**Os02g0321800, Endoplasmic reticulum transmembrane protein, Oryza sativa**

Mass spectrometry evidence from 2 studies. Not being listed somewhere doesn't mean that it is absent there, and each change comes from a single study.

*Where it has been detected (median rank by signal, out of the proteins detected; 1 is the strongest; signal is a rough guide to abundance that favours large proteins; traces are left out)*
- seed; rank 3100 of 6000 (1 study)
- shoot; rank 2900 of 4300 (1 study)

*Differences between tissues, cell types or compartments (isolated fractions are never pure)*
- seed vs leaf [Oryza sativa]: quantified only in seed (n=3)